C24A3.2 Neuropeptide-like peptide 36, Caenorhabditis elegans [H2KYZ3]

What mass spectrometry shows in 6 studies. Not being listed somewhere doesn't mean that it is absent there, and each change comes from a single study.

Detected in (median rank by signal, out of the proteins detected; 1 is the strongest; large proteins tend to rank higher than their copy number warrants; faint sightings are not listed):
whole organism  #640 of 4200 (2 studies, 430 to 850)
whole animal  #2500 of 5500 (2 studies, 2100 to 2800)
young adult  #3200 of 4900 (1 study)

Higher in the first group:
rpn-6 RNAi vs empty vector RNAi [whole day 5 adult Caenorhabditis elegans worms]: quantified only in rpn-6 RNAi (n=3)